**Proteins captured by a clickable xanthocillin probe in live Acinetobacter baumannii ATCC 19606**

Xanthocillin X is an isonitrile natural product with strong activity against Gram-negative bacteria, and it is thought to act by binding heme. Live A. baumannii cells were treated with a clickable xanthocillin probe (XP) or with solvent only. Lysates were then coupled to biotin azide by click chemistry, and labelled proteins were enriched on avidin beads. Proteins higher with the probe are candidate binders.

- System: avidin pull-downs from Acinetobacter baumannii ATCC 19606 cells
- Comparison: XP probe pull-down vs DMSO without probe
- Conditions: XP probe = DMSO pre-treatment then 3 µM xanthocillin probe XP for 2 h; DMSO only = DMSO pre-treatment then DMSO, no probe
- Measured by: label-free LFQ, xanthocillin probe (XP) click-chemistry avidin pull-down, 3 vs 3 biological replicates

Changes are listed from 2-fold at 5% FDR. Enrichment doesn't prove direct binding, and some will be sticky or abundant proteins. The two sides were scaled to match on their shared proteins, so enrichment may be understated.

Of 872 proteins compared, 18 were enriched.

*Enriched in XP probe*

| Gene name | Accession | Description | Factor | Consistent replicates |
| --- | --- | --- | --- | --- |
| HMPREF0010_00326 | D0C6E6 | Transcriptional regulator, HxlR family | 28× | 3/3 |
| fadA | D0CB00 | 3-ketoacyl-CoA thiolase | 5.5× | 3/3 |
| HMPREF0010_02770 | D0CDE0 | Acetyl-CoA acetyltransferase | 5.4× | 3/3 |
| HMPREF0010_02166 | D0CBN6 | Uncharacterized protein | 4.1× | 3/3 |
| sQR | D0CDT0 | Succinate dehydrogenase iron-sulfur subunit | 3.6× | 3/3 |
| katG | D0CAQ1 | Catalase-peroxidase | 3.4× | 3/3 |
| nadA | D0C9A3 | Quinolinate synthase A | 3.4× | 3/3 |
| leuC | D0CAP3 | 3-isopropylmalate dehydratase large subunit | 3.1× | 3/3 |
| benC | D0CFW0 | Benzoate 1,2-dioxygenase electron transfer component | 2.9× | 3/3 |
| omp38 | Q6RYW5 | Outer membrane protein Omp38 | 2.6× | 3/3 |
| rumA | D0CA96 | 23S rRNA (uracil(1939)-C(5))-methyltransferase RlmD | 2.2× | 3/3 |
| pta | D0CAG6 | Phosphate acetyltransferase | 2.1× | 3/3 |
| HMPREF0010_02821 | D0CDJ1 | YcxB family protein | 2.1× | 3/3 |
| HMPREF0010_01935 | D0CB05 | DsbA-like protein | 2.1× | 3/3 |
| hisB | D0CCK0 | Imidazoleglycerol-phosphate dehydratase | 2.1× | 3/3 |
| ptk | D0CEW0 | Tyrosine-protein kinase Ptk | 2.1× | 3/3 |
| HMPREF0010_01198 | D0C985 | Uncharacterized protein | 2.1× | 3/3 |
| atpF | D0CEK8 | ATP synthase subunit b | 2× | 3/3 |

Several enriched proteins carry metal cofactors: catalase-peroxidase KatG binds heme, and succinate dehydrogenase iron-sulfur subunit, quinolinate synthase NadA and 3-isopropylmalate dehydratase LeuC carry iron-sulfur clusters. Two thiolases of fatty acid breakdown (FadA and an acetyl-CoA acetyltransferase) are also enriched, and an HxlR-family transcriptional regulator is the strongest hit. Abundant or sticky proteins can be carried along in such pull-downs, so enrichment does not prove direct binding.